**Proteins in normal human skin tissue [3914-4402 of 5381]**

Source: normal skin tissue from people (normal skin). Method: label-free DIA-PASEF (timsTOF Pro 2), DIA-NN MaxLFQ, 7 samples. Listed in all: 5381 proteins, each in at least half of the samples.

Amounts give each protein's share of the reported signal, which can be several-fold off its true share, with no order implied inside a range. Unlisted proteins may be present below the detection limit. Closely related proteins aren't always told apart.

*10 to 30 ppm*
gene,accession,protein
ABCC1,P33527,Multidrug resistance-associated protein 1
ABHD6,Q9BV23,Monoacylglycerol lipase ABHD6
ACAA1,P09110,"3-ketoacyl-CoA thiolase, peroxisomal"
ACAN,P16112,Aggrecan core protein
ACOX2,Q99424,Peroxisomal acyl-coenzyme A oxidase 2
ACSL5,Q9ULC5,Long-chain-fatty-acid--CoA ligase 5
ACYP2,P14621,Acylphosphatase-2
ADA2,Q9NZK5,Adenosine deaminase 2
ADD2,P35612,Beta-adducin
AGFG2,O95081,Arf-GAP domain and FG repeat-containing protein 2
AGTRAP,Q6RW13,Type-1 angiotensin II receptor-associated protein
AJUBA,Q96IF1,LIM domain-containing protein ajuba
AKAP1,Q92667,"A-kinase anchor protein 1, mitochondrial"
AKAP9,Q99996,A-kinase anchor protein 9
AKT1S1,Q96B36,Proline-rich AKT1 substrate 1
AKT2,P31751,RAC-beta serine/threonine-protein kinase
ALG13,Q9NP73,UDP-N-acetylglucosamine transferase subunit ALG13
ALG3,Q92685,"Dol-P-Man:Man(5)GlcNAc(2)-PP-Dol alpha-1,3-mannosyltransferase"
ANAPC1,Q9H1A4,Anaphase-promoting complex subunit 1
ANKRD44,Q8N8A2,Serine/threonine-protein phosphatase 6 regulatory ankyrin repeat subunit B
ANKS1A,Q92625,Ankyrin repeat and SAM domain-containing protein 1A
ANP32E,Q9BTT0,Acidic leucine-rich nuclear phosphoprotein 32 family member E
APC,P25054,Adenomatous polyposis coli protein
APOBEC3C,Q9NRW3,DNA dC->dU-editing enzyme APOBEC-3C
APOL3,O95236,Apolipoprotein L3
ARFGAP1,Q8N6T3,ADP-ribosylation factor GTPase-activating protein 1
ARHGAP35,Q9NRY4,Rho GTPase-activating protein 35
ARHGEF40,Q8TER5,Rho guanine nucleotide exchange factor 40
ARID1B,Q8NFD5,AT-rich interactive domain-containing protein 1B
ARL5B,Q96KC2,ADP-ribosylation factor-like protein 5B
ARMCX3,Q9UH62,Armadillo repeat-containing X-linked protein 3
ARMT1,Q9H993,Damage-control phosphatase ARMT1
ARRB2,P32121,Beta-arrestin-2
ARSA,P15289,Arylsulfatase A
ASH2L,Q9UBL3,Set1/Ash2 histone methyltransferase complex subunit ASH2
ATG4B,Q9Y4P1,Cysteine protease ATG4B
ATG5,Q9H1Y0,Autophagy protein 5
ATL1,Q8WXF7,Atlastin-1
ATM,Q13315,Serine-protein kinase ATM
ATP6AP2,O75787,Renin receptor
ATP7A,Q04656,Copper-transporting ATPase 1
ATRX,P46100,Transcriptional regulator ATRX
BBS7,Q8IWZ6,BBSome complex member BBS7
BCR,P11274,Breakpoint cluster region protein
BLOC1S3,Q6QNY0,Biogenesis of lysosome-related organelles complex 1 subunit 3
BOLA1,Q9Y3E2,BolA-like protein 1
BOP1,Q14137,Ribosome biogenesis protein BOP1
BORCS5,Q969J3,BLOC-1-related complex subunit 5
BORCS6,Q96GS4,BLOC-1-related complex subunit 6
BRIX1,Q8TDN6,Ribosome biogenesis protein BRX1 homolog
BTAF1,O14981,TATA-binding protein-associated factor 172
BYSL,Q13895,Bystin
C11orf96,Q7Z7L8,Uncharacterized protein C11orf96
C8orf82,Q6P1X6,UPF0598 protein C8orf82
CALB2,P22676,Calretinin
CALCOCO1,Q9P1Z2,Calcium-binding and coiled-coil domain-containing protein 1
CALHM2,Q9HA72,Calcium homeostasis modulator protein 2
CAMK2G,Q13555,Calcium/calmodulin-dependent protein kinase type II subunit gamma
CAPN5,O15484,Calpain-5
CBL,P22681,E3 ubiquitin-protein ligase CBL
CC2D1B,Q5T0F9,Coiled-coil and C2 domain-containing protein 1B
CCDC43,Q96MW1,Coiled-coil domain-containing protein 43
CCDC50,Q8IVM0,Coiled-coil domain-containing protein 50
CDK13,Q14004,Cyclin-dependent kinase 13
CDKAL1,Q5VV42,Threonylcarbamoyladenosine tRNA methylthiotransferase
CDV3,Q9UKY7,Protein CDV3 homolog
CES2,O00748,Cocaine esterase
CHD1L,Q86WJ1,Chromodomain-helicase-DNA-binding protein 1-like
CHKB,Q9Y259,Choline/ethanolamine kinase
CHST14,Q8NCH0,Carbohydrate sulfotransferase 14
CISD2,Q8N5K1,CDGSH iron-sulfur domain-containing protein 2
CLASP2,O75122,CLIP-associating protein 2
CLEC14A,Q86T13,C-type lectin domain family 14 member A
CLPTM1L,Q96KA5,Lipid scramblase CLPTM1L
CLPX,O76031,"ATP-dependent clpX-like chaperone, mitochondrial"
COA3,Q9Y2R0,"Cytochrome c oxidase assembly factor 3 homolog, mitochondrial"
COBLL1,Q53SF7,Cordon-bleu protein-like 1
COG4,Q9H9E3,Conserved oligomeric Golgi complex subunit 4
COG6,Q9Y2V7,Conserved oligomeric Golgi complex subunit 6
COMMD10,Q9Y6G5,COMM domain-containing protein 10
COQ10B,Q9H8M1,"Coenzyme Q-binding protein COQ10 homolog B, mitochondrial"
COQ8A,Q8NI60,"Atypical kinase COQ8A, mitochondrial"
CORO2B,Q9UQ03,Coronin-2B
COX20,Q5RI15,"Cytochrome c oxidase assembly protein COX20, mitochondrial"
CPE,P16870,Carboxypeptidase E
CPNE2,Q96FN4,Copine-2
CPNE8,Q86YQ8,Copine-8
CROT,Q9UKG9,Peroxisomal carnitine O-octanoyltransferase
CRYBG2,Q8N1P7,Beta/gamma crystallin domain-containing protein 2
CTTNBP2NL,Q9P2B4,CTTNBP2 N-terminal-like protein
CTU1,Q7Z7A3,Cytoplasmic tRNA 2-thiolation protein 1
CUL7,Q14999,Cullin-7
CUX1,Q13948,Protein CASP
CXCL10,P02778,C-X-C motif chemokine 10
CYBC1,Q9BQA9,Cytochrome b-245 chaperone 1
CYP2S1,Q96SQ9,Cytochrome P450 2S1
CYP4F12,Q9HCS2,Cytochrome P450 4F12
DAPP1,Q9UN19,Dual adapter for phosphotyrosine and 3-phosphotyrosine and 3-phosphoinositide
DCAF1,Q9Y4B6,DDB1- and CUL4-associated factor 1
DCT,P40126,L-dopachrome tautomerase
DDX24,Q9GZR7,ATP-dependent RNA helicase DDX24
DDX50,Q9BQ39,ATP-dependent RNA helicase DDX50
DECR2,Q9NUI1,"Peroxisomal 2,4-dienoyl-CoA reductase [(3E)-enoyl-CoA-producing]"
DHX16,O60231,Pre-mRNA-splicing factor ATP-dependent RNA helicase DHX16
DIDO1,Q9BTC0,Death-inducer obliterator 1
DMXL1,Q9Y485,DmX-like protein 1
DNAJB4,Q9UDY4,DnaJ homolog subfamily B member 4
DNAJC10,Q8IXB1,DnaJ homolog subfamily C member 10
DNAJC17,Q9NVM6,DnaJ homolog subfamily C member 17
DNMT1,P26358,DNA (cytosine-5)-methyltransferase 1
DOCK5,Q9H7D0,Dedicator of cytokinesis protein 5
DOCK6,Q96HP0,Dedicator of cytokinesis protein 6
DOP1B,Q9Y3R5,Protein DOP1B
DPY19L1,Q2PZI1,Protein C-mannosyl-transferase DPY19L1
DUOXA1,Q1HG43,Dual oxidase maturation factor 1
ECE1,P42892,Endothelin-converting enzyme 1
EDC3,Q96F86,Enhancer of mRNA-decapping protein 3
EFL1,Q7Z2Z2,Elongation factor-like GTPase 1
EGLN1,Q9GZT9,Egl nine homolog 1
EIF2B5,Q13144,Translation initiation factor eIF2B subunit epsilon
EIF4G3,O43432,Eukaryotic translation initiation factor 4 gamma 3
ELAC2,Q9BQ52,Zinc phosphodiesterase ELAC protein 2
ELF1,P32519,ETS-related transcription factor Elf-1
ELMO3,Q96BJ8,Engulfment and cell motility protein 3
ELN,P15502,Elastin
EMC8,O43402,ER membrane protein complex subunit 8
EPN1,Q9Y6I3,Epsin-1
EPN2,O95208,Epsin-2
F5,P12259,Coagulation factor V
FAM120B,Q96EK7,Constitutive coactivator of peroxisome proliferator-activated receptor gamma
FAM83C,Q9BQN1,Protein FAM83C
FAM83F,Q8NEG4,Protein FAM83F
FAM8A1,Q9UBU6,Protein FAM8A1
FAM98A,Q8NCA5,Protein FAM98A
FBLIM1,Q8WUP2,Filamin-binding LIM protein 1
FBXO4,Q9UKT5,F-box only protein 4
FCN3,O75636,Ficolin-3
FER,P16591,Tyrosine-protein kinase Fer
FHL5,Q5TD97,Four and a half LIM domains protein 5
FILIP1L,Q4L180,Filamin A-interacting protein 1-like
FNDC3A,Q9Y2H6,Fibronectin type-III domain-containing protein 3A
FPGT,O14772,Fucose-1-phosphate guanylyltransferase
FSTL1,Q12841,Follistatin-related protein 1
FUT8,Q9BYC5,"Alpha-(1,6)-fucosyltransferase"
GAB1,Q13480,GRB2-associated-binding protein 1
GABPA,Q06546,GA-binding protein alpha chain
GATAD2A,Q86YP4,Transcriptional repressor p66-alpha
GCLM,P48507,Glutamate--cysteine ligase regulatory subunit
GGPS1,O95749,Geranylgeranyl pyrophosphate synthase
GIMAP8,Q8ND71,GTPase IMAP family member 8
GIT2,Q14161,ARF GTPase-activating protein GIT2
GPR89A/GPR89B,B7ZAQ6,Golgi pH regulator A
GPX2,P18283,Glutathione peroxidase 2
GRSF1,Q12849,G-rich sequence factor 1
GSTM4,Q03013,Glutathione S-transferase Mu 4
GTF3C2,Q8WUA4,General transcription factor 3C polypeptide 2
GTF3C4,Q9UKN8,General transcription factor 3C polypeptide 4
GUCY1A1,Q02108,Guanylate cyclase soluble subunit alpha-1
H1-10,Q92522,Histone H1.10
HAPLN3,Q96S86,Hyaluronan and proteoglycan link protein 3
HDAC3,O15379,Histone deacetylase 3
HDAC7,Q8WUI4,Histone deacetylase 7
HEATR3,Q7Z4Q2,HEAT repeat-containing protein 3
HLA-DPB1,P04440,"HLA class II histocompatibility antigen, DP beta 1 chain"
HMG20A,Q9NP66,High mobility group protein 20A
HSD17B7,P56937,3-keto-steroid reductase/17-beta-hydroxysteroid dehydrogenase 7
HSDL1,Q3SXM5,Inactive hydroxysteroid dehydrogenase-like protein 1
IFT25,Q9Y547,Intraflagellar transport protein 25 homolog
IFT27,Q9BW83,Intraflagellar transport protein 27 homolog
IGF2BP2,Q9Y6M1,Insulin-like growth factor 2 mRNA-binding protein 2
IGHV1-69,P01742,Immunoglobulin heavy variable 1-69
IGLV5-45,A0A087WSX0,Immunoglobulin lambda variable 5-45
IMP3,Q9NV31,U3 small nucleolar ribonucleoprotein protein IMP3
INPP4A,Q96PE3,Inositol polyphosphate-4-phosphatase type I A
INTS1,Q8N201,Integrator complex subunit 1
INTS11,Q5TA45,Integrator complex subunit 11
IPO8,O15397,Importin-8
IQSEC1,Q6DN90,IQ motif and SEC7 domain-containing protein 1
IRF2BP1,Q8IU81,Interferon regulatory factor 2-binding protein 1
ITGB3,P05106,Integrin beta-3
ITM2B,Q9Y287,Integral membrane protein 2B
ITPRIP,Q8IWB1,"Inositol 1,4,5-trisphosphate receptor-interacting protein"
IVNS1ABP,Q9Y6Y0,Influenza virus NS1A-binding protein
JAK1,P23458,Tyrosine-protein kinase JAK1
KBTBD11,O94819,Kelch repeat and BTB domain-containing protein 11
KCNAB2,Q13303,Voltage-gated potassium channel subunit beta-2
KDELR2,P33947,ER lumen protein-retaining receptor 2
KEAP1,Q14145,Kelch-like ECH-associated protein 1
KIAA0930,Q6ICG6,Uncharacterized protein KIAA0930
KIF2A,O00139,Kinesin-like protein KIF2A
KIFBP,Q96EK5,KIF-binding protein
KIRREL1,Q96J84,Kin of IRRE-like protein 1
KLC2,Q9H0B6,Kinesin light chain 2
KRT33A,O76009,"Keratin, type I cuticular Ha3-I"
KRT80,Q6KB66,"Keratin, type II cytoskeletal 80"
LAS1L,Q9Y4W2,Ribosomal biogenesis protein LAS1L
LCP2,Q13094,Lymphocyte cytosolic protein 2
LEMD3,Q9Y2U8,Inner nuclear membrane protein Man1
LGALS8,O00214,Galectin-8
LIMCH1,Q9UPQ0,LIM and calponin homology domains-containing protein 1
LMAN2L,Q9H0V9,VIP36-like protein
LPXN,O60711,Leupaxin
LRP1B,Q9NZR2,Low-density lipoprotein receptor-related protein 1B
LRRC8E,Q6NSJ5,Volume-regulated anion channel subunit LRRC8E
LUZP1,Q86V48,Leucine zipper protein 1
LY6G6C,O95867,Lymphocyte antigen 6 complex locus protein G6c
M6PR,P20645,Cation-dependent mannose-6-phosphate receptor
MAB21L4,Q08AI8,Protein mab-21-like 4
MAGI1,Q96QZ7,"Membrane-associated guanylate kinase, WW and PDZ domain-containing protein 1"
MALT1,Q9UDY8,Mucosa-associated lymphoid tissue lymphoma translocation protein 1
MAN2B2,Q9Y2E5,Epididymis-specific alpha-mannosidase
MAN2C1,Q9NTJ4,Alpha-mannosidase 2C1
MAP2,P11137,Microtubule-associated protein 2
MAP3K6,O95382,Mitogen-activated protein kinase kinase kinase 6
MAP4K4,O95819,Mitogen-activated protein kinase kinase kinase kinase 4
MAPRE2,Q15555,Microtubule-associated protein RP/EB family member 2
MBL2,P11226,Mannose-binding protein C
MBLAC2,Q68D91,Acyl-coenzyme A thioesterase MBLAC2
MDK,P21741,Midkine
MEAK7,Q6P9B6,MTOR-associated protein MEAK7
MEF2D,Q14814,Myocyte-specific enhancer factor 2D
MEGF6,O75095,Multiple epidermal growth factor-like domains protein 6
METTL16,Q86W50,RNA N(6)-adenosine-methyltransferase METTL16
METTL3,Q86U44,N(6)-adenosine-methyltransferase catalytic subunit METTL3
MFF,Q9GZY8,Mitochondrial fission factor
MFSD8,Q8NHS3,Major facilitator superfamily domain-containing protein 8
MICALL1,Q8N3F8,MICAL-like protein 1
MINK1,Q8N4C8,Misshapen-like kinase 1
MLLT1,Q03111,Protein ENL
MOB3A,Q96BX8,MOB kinase activator 3A
MPG,P29372,DNA-3-methyladenine glycosylase
MRPL18,Q9H0U6,Large ribosomal subunit protein uL18m
MRPL27,Q9P0M9,Large ribosomal subunit protein bL27m
MRPL35,Q9NZE8,Large ribosomal subunit protein bL35m
MRPL38,Q96DV4,Large ribosomal subunit protein mL38
MRPL44,Q9H9J2,Large ribosomal subunit protein mL44
MRPL47,Q9HD33,Large ribosomal subunit protein uL29m
MRPL53,Q96EL3,Large ribosomal subunit protein mL53
MRPS18B,Q9Y676,Small ribosomal subunit protein mS40
MRPS2,Q9Y399,Small ribosomal subunit protein uS2m
MRRF,Q96E11,"Ribosome-recycling factor, mitochondrial"
MSH3,P20585,DNA mismatch repair protein Msh3
MSMO1,Q15800,Methylsterol monooxygenase 1
MST1,P26927,Hepatocyte growth factor-like protein
MTHFD1L,Q6UB35,"Monofunctional C1-tetrahydrofolate synthase, mitochondrial"
MTHFR,P42898,Methylenetetrahydrofolate reductase (NADPH)
MTMR1,Q13613,Phosphatidylinositol-3-phosphate phosphatase MTMR1
MTMR9,Q96QG7,Myotubularin-related protein 9
MTPAP,Q9NVV4,"Poly(A) RNA polymerase, mitochondrial"
MTX3,Q5HYI7,Metaxin-3
MXRA8,Q9BRK3,Matrix remodeling-associated protein 8
MYO19,Q96H55,Unconventional myosin-XIX
N4BP1,O75113,NEDD4-binding protein 1
NAT1,P18440,Arylamine N-acetyltransferase 1
NDUFA7,O95182,NADH dehydrogenase [ubiquinone] 1 alpha subcomplex subunit 7
NDUFA8,P51970,NADH dehydrogenase [ubiquinone] 1 alpha subcomplex subunit 8
NEDD4,P46934,E3 ubiquitin-protein ligase NEDD4
NEFM,P07197,Neurofilament medium polypeptide
NELFB,Q8WX92,Negative elongation factor B
NFIA,Q12857,Nuclear factor 1 A-type
NFIC,P08651,Nuclear factor 1 C-type
NHERF2,Q15599,Na(+)/H(+) exchange regulatory cofactor NHE-RF2
NLE1,Q9NVX2,Notchless protein homolog 1
NMNAT3,Q96T66,Nicotinamide/nicotinic acid mononucleotide adenylyltransferase 3
NMRK1,Q9NWW6,Nicotinamide riboside kinase 1
NOB1,Q9ULX3,RNA-binding protein NOB1
NOC2L,Q9Y3T9,Nucleolar complex protein 2 homolog
NOC4L,Q9BVI4,Nucleolar complex protein 4 homolog
NOLC1,Q14978,Nucleolar and coiled-body phosphoprotein 1
NPL,Q9BXD5,N-acetylneuraminate lyase
NPNT,Q6UXI9,Nephronectin
NSUN4,Q96CB9,5-cytosine rRNA methyltransferase NSUN4
NUP210,Q8TEM1,Nuclear pore membrane glycoprotein 210
NXF1,Q9UBU9,Nuclear RNA export factor 1
OARD1,Q9Y530,ADP-ribose glycohydrolase OARD1
OAS1,P00973,2'-5'-oligoadenylate synthase 1
OCLN,Q16625,Occludin
OCRL,Q01968,Inositol polyphosphate 5-phosphatase OCRL
OSBPL2,Q9H1P3,Oxysterol-binding protein-related protein 2
OTUD4,Q01804,OTU domain-containing protein 4
P2RX4,Q99571,P2X purinoceptor 4
PAF1,Q8N7H5,RNA polymerase II-associated factor 1 homolog
PAK4,O96013,Serine/threonine-protein kinase PAK 4
PALD1,Q9ULE6,Paladin
PANK4,Q9NVE7,4'-phosphopantetheine phosphatase
PARP10,Q53GL7,Protein mono-ADP-ribosyltransferase PARP10
PBRM1,Q86U86,Protein polybromo-1
PCID2,Q5JVF3,PCI domain-containing protein 2
PCIF1,Q9H4Z3,mRNA (2'-O-methyladenosine-N(6)-)-methyltransferase
PCM1,Q15154,Pericentriolar material 1 protein
PCYOX1L,Q8NBM8,Prenylcysteine oxidase 1-like
PDCD2L,Q9BRP1,Programmed cell death protein 2-like
PDXP,Q96GD0,Chronophin
PHACTR4,Q8IZ21,Phosphatase and actin regulator 4
PHKA2,P46019,"Phosphorylase b kinase regulatory subunit alpha, liver isoform"
PHKG2,P15735,"Phosphorylase b kinase gamma catalytic chain, liver/testis isoform"
PI16,Q6UXB8,Peptidase inhibitor 16
PIK3R1,P27986,Phosphatidylinositol 3-kinase regulatory subunit alpha
PIP4P1,Q86T03,"Type 1 phosphatidylinositol 4,5-bisphosphate 4-phosphatase"
PLA2G4E,Q3MJ16,Cytosolic phospholipase A2 epsilon
PLCG1,P19174,"1-phosphatidylinositol 4,5-bisphosphate phosphodiesterase gamma-1"
PLEKHA5,Q9HAU0,Pleckstrin homology domain-containing family A member 5
PLEKHF2,Q9H8W4,Pleckstrin homology domain-containing family F member 2
PLOD2,O00469,"Procollagen-lysine,2-oxoglutarate 5-dioxygenase 2"
PLRG1,O43660,Pleiotropic regulator 1
PLXNA2,O75051,Plexin-A2
PLXNB1,O43157,Plexin-B1
POFUT1,Q9H488,GDP-fucose protein O-fucosyltransferase 1
POFUT2,Q9Y2G5,GDP-fucose protein O-fucosyltransferase 2
POLR1A,O95602,DNA-directed RNA polymerase I subunit RPA1
POLR2E,P19388,"DNA-directed RNA polymerases I, II, and III subunit RPABC1"
PPFIA1,Q13136,Liprin-alpha-1
PPIF,P30405,"Peptidyl-prolyl cis-trans isomerase F, mitochondrial"
PPIL4,Q8WUA2,Peptidyl-prolyl cis-trans isomerase-like 4
PPIP5K2,O43314,Inositol hexakisphosphate and diphosphoinositol-pentakisphosphate kinase 2
PPOX,P50336,Protoporphyrinogen oxidase
PPP1R9B,Q96SB3,Neurabin-2
PPP2R1B,P30154,Serine/threonine-protein phosphatase 2A 65 kDa regulatory subunit A beta isoform
PPP4R1,Q8TF05,Serine/threonine-protein phosphatase 4 regulatory subunit 1
PRKAR2B,P31323,cAMP-dependent protein kinase type II-beta regulatory subunit
PRPF38B,Q5VTL8,Pre-mRNA-splicing factor 38B
PRXL2B,Q8TBF2,Prostamide/prostaglandin F synthase
PSPH,P78330,Phosphoserine phosphatase
PTGES2,Q9H7Z7,Prostaglandin E synthase 2
PTGR3,Q8N4Q0,Prostaglandin reductase 3
PTK2B,Q14289,Protein-tyrosine kinase 2-beta
PTMS,P20962,Parathymosin
PTPN2,P17706,Tyrosine-protein phosphatase non-receptor type 2
PTPN9,P43378,Tyrosine-protein phosphatase non-receptor type 9
PWP2,Q15269,Periodic tryptophan protein 2 homolog
PXN,P49023,Paxillin
PYCR1,P32322,"Pyrroline-5-carboxylate reductase 1, mitochondrial"
QRICH1,Q2TAL8,Transcriptional regulator QRICH1
RAB11FIP1,Q6WKZ4,Rab11 family-interacting protein 1
RAB29,O14966,Ras-related protein Rab-7L1
RAB3IL1,Q8TBN0,Guanine nucleotide exchange factor for Rab-3A
RAB4A,P20338,Ras-related protein Rab-4A
RABEPK,Q7Z6M1,Rab9 effector protein with kelch motifs
RANBP9,Q96S59,Ran-binding protein 9
RARRES2,Q99969,Retinoic acid receptor responder protein 2
RBCK1,Q9BYM8,RanBP-type and C3HC4-type zinc finger-containing protein 1
RBM26,Q5T8P6,RNA-binding protein 26
RCOR1,Q9UKL0,REST corepressor 1
REEP4,Q9H6H4,Receptor expression-enhancing protein 4
RETREG3,Q86VR2,Reticulophagy regulator 3
RFC2,P35250,Replication factor C subunit 2
RLIG1,Q8N999,RNA ligase 1
RMC1,Q96DM3,Regulator of MON1-CCZ1 complex
RNASEH2C,Q8TDP1,Ribonuclease H2 subunit C
RNF114,Q9Y508,E3 ubiquitin-protein ligase RNF114
RNF123,Q5XPI4,E3 ubiquitin-protein ligase RNF123
RNF214,Q8ND24,RING finger protein 214
RNF39,Q9H2S5,RING finger protein 39
RP2,O75695,Protein XRP2
RPA3,P35244,Replication protein A 14 kDa subunit
RRP12,Q5JTH9,RRP12-like protein
RTN2,O75298,Reticulon-2
RUFY3,Q7L099,Protein RUFY3
SAMD9,Q5K651,Sterile alpha motif domain-containing protein 9
SAP30BP,Q9UHR5,SAP30-binding protein
SARG,Q9BW04,Specifically androgen-regulated gene protein
SASH1,O94885,SAM and SH3 domain-containing protein 1
SBF2,Q86WG5,Myotubularin-related protein 13
SCAMP1,O15126,Secretory carrier-associated membrane protein 1
SCGB1D2,O95969,Secretoglobin family 1D member 2
SCRN3,Q0VDG4,Secernin-3
SDC1,P18827,Syndecan-1
SDF4,Q9BRK5,45 kDa calcium-binding protein
SELENOO,Q9BVL4,"Protein adenylyltransferase SelO, mitochondrial"
SERINC1,Q9NRX5,Serine incorporator 1
SERPINA10,Q9UK55,Protein Z-dependent protease inhibitor
SERPINB10,P48595,Serpin B10
SETD7,Q8WTS6,Histone-lysine N-methyltransferase SETD7
SGTB,Q96EQ0,Small glutamine-rich tetratricopeptide repeat-containing protein beta
SH3D19,Q5HYK7,SH3 domain-containing protein 19
SHC1,P29353,SHC-transforming protein 1
SKI,P12755,Ski oncogene
SLAIN2,Q9P270,SLAIN motif-containing protein 2
SLC12A4,Q9UP95,Solute carrier family 12 member 4
SLC12A9,Q9BXP2,Solute carrier family 12 member 9
SLC1A4,P43007,Neutral amino acid transporter A
SLC25A46,Q96AG3,Mitochondrial outer membrane protein SLC25A46
SLC38A10,Q9HBR0,Solute carrier family 38 member 10
SLC39A11,Q8N1S5,Zinc transporter ZIP11
SMARCC1,Q92922,SWI/SNF complex subunit SMARCC1
SMC4,Q9NTJ3,Structural maintenance of chromosomes protein 4
SMPD1,P17405,Sphingomyelin phosphodiesterase
SMPDL3A,Q92484,Cyclic GMP-AMP phosphodiesterase SMPDL3A
SNED1,Q8TER0,"Sushi, nidogen and EGF-like domain-containing protein 1"
SNTB1,Q13884,Beta-1-syntrophin
SNX8,Q9Y5X2,Sorting nexin-8
SPATA20,Q8TB22,Spermatogenesis-associated protein 20
SPG7,Q9UQ90,Mitochondrial inner membrane m-AAA protease component paraplegin
SPON2,Q9BUD6,Spondin-2
SPRYD7,Q5W111,SPRY domain-containing protein 7
SPTLC2,O15270,Serine palmitoyltransferase 2
SQLE,Q14534,Squalene monooxygenase
SRPK1,Q96SB4,SRSF protein kinase 1
SRRM1,Q8IYB3,Serine/arginine repetitive matrix protein 1
SRXN1,Q9BYN0,Sulfiredoxin-1
STAG1,Q8WVM7,Cohesin subunit SA-1
STK11IP,Q8N1F8,Serine/threonine-protein kinase 11-interacting protein
STK4,Q13043,Serine/threonine-protein kinase 4
STON2,Q8WXE9,Stonin-2
STX3,Q13277,Syntaxin-3
SVEP1,Q4LDE5,"Sushi, von Willebrand factor type A, EGF and pentraxin domain-containing protein 1"
SYK,P43405,Tyrosine-protein kinase SYK
SYMPK,Q92797,Symplekin
SYNC,Q9H7C4,Syncoilin
TAB1,Q15750,TGF-beta-activated kinase 1 and MAP3K7-binding protein 1
TACO1,Q9BSH4,Translational activator of cytochrome c oxidase 1
TANC1,Q9C0D5,Protein TANC1
TARBP2,Q15633,RISC-loading complex subunit TARBP2
TASOR,Q9UK61,Protein TASOR
TBC1D10A,Q9BXI6,TBC1 domain family member 10A
TBC1D13,Q9NVG8,TBC1 domain family member 13
TBCEL,Q5QJ74,Tubulin-specific chaperone cofactor E-like protein
TELO2,Q9Y4R8,Telomere length regulation protein TEL2 homolog
TEX10,Q9NXF1,Testis-expressed protein 10
THOC5,Q13769,THO complex subunit 5
THOC6,Q86W42,THO complex subunit 6
THTPA,Q9BU02,Thiamine-triphosphatase
THYN1,Q9P016,Thymocyte nuclear protein 1
TIMM21,Q9BVV7,Mitochondrial import inner membrane translocase subunit Tim21
TIMM50,Q3ZCQ8,Mitochondrial import inner membrane translocase subunit TIM50
TIMMDC1,Q9NPL8,"Complex I assembly factor TIMMDC1, mitochondrial"
TMED2,Q15363,Transmembrane emp24 domain-containing protein 2
TMED3,Q9Y3Q3,Transmembrane emp24 domain-containing protein 3
TMEM106B,Q9NUM4,Transmembrane protein 106B
TMEM160,Q9NX00,Transmembrane protein 160
TMEM214,Q6NUQ4,Transmembrane protein 214
TNS4,Q8IZW8,Tensin-4
TP53BP1,Q12888,TP53-binding protein 1
TP63,Q9H3D4,Tumor protein 63
TRAPPC12,Q8WVT3,Trafficking protein particle complex subunit 12
TRAPPC2L,Q9UL33,Trafficking protein particle complex subunit 2-like protein
TRAPPC6B,Q86SZ2,Trafficking protein particle complex subunit 6B
TRAPPC8,Q9Y2L5,Trafficking protein particle complex subunit 8
TRIM16,O95361,Tripartite motif-containing protein 16
TRIM3,O75382,Tripartite motif-containing protein 3
TRIM32,Q13049,E3 ubiquitin-protein ligase TRIM32
TRIP11,Q15643,Thyroid receptor-interacting protein 11
TRIP13,Q15645,Pachytene checkpoint protein 2 homolog
TRMT5,Q32P41,tRNA (guanine(37)-N(1))-methyltransferase
TRPV2,Q9Y5S1,Transient receptor potential cation channel subfamily V member 2
TSC22D1,Q15714,TSC22 domain family protein 1
TSG101,Q99816,Tumor susceptibility gene 101 protein
TSPAN14,Q8NG11,Tetraspanin-14
TSR2,Q969E8,Pre-rRNA-processing protein TSR2 homolog
TTC39B,Q5VTQ0,Tetratricopeptide repeat protein 39B
TTC7A,Q9ULT0,Tetratricopeptide repeat protein 7A
TUBG1,P23258,Tubulin gamma-1 chain
TUBGCP3,Q96CW5,Gamma-tubulin complex component 3
TUT7,Q5VYS8,Terminal uridylyltransferase 7
UBAP2L,Q14157,Ubiquitin-associated protein 2-like
UBE2H,P62256,Ubiquitin-conjugating enzyme E2 H
UBFD1,O14562,Ubiquitin domain-containing protein UBFD1
UBR1,Q8IWV7,E3 ubiquitin-protein ligase UBR1
UBR5,O95071,E3 ubiquitin-protein ligase UBR5
UBXN7,O94888,UBX domain-containing protein 7
UGGT2,Q9NYU1,UDP-glucose:glycoprotein glucosyltransferase 2
UPF2,Q9HAU5,Regulator of nonsense transcripts 2
URB1,O60287,Nucleolar pre-ribosomal-associated protein 1
USP39,Q53GS9,Ubiquitin carboxyl-terminal hydrolase 39
USP48,Q86UV5,Ubiquitin carboxyl-terminal hydrolase 48
UVRAG,Q9P2Y5,UV radiation resistance-associated gene protein
VPS26C,O14972,Vacuolar protein sorting-associated protein 26C
VPS50,Q96JG6,Syndetin
VPS52,Q8N1B4,Vacuolar protein sorting-associated protein 52 homolog
VPS53,Q5VIR6,Vacuolar protein sorting-associated protein 53 homolog
VPS8,Q8N3P4,Vacuolar protein sorting-associated protein 8 homolog
VRK1,Q99986,Serine/threonine-protein kinase VRK1
VSIG10L,Q86VR7,V-set and immunoglobulin domain-containing protein 10-like
VTI1B,Q9UEU0,Vesicle transport through interaction with t-SNAREs homolog 1B
WARS2,Q9UGM6,"Tryptophan--tRNA ligase, mitochondrial"
WDFY2,Q96P53,WD repeat and FYVE domain-containing protein 2
WDFY4,Q6ZS81,WD repeat- and FYVE domain-containing protein 4
WDR12,Q9GZL7,Ribosome biogenesis protein WDR12
WDR45,Q9Y484,WD repeat domain phosphoinositide-interacting protein 4
WIPI2,Q9Y4P8,WD repeat domain phosphoinositide-interacting protein 2
XPC,Q01831,DNA repair protein complementing XP-C cells
YIF1A,O95070,Protein YIF1A
ZC3H11A,O75152,Zinc finger CCCH domain-containing protein 11A
ZC3H14,Q6PJT7,Zinc finger CCCH domain-containing protein 14
ZFYVE16,Q7Z3T8,Zinc finger FYVE domain-containing protein 16
ZNF512,Q96ME7,Zinc finger protein 512
ZNF638,Q14966,Zinc finger protein 638
ZNFX1,Q9P2E3,NFX1-type zinc finger-containing protein 1
ZRANB2,O95218,Zinc finger Ran-binding domain-containing protein 2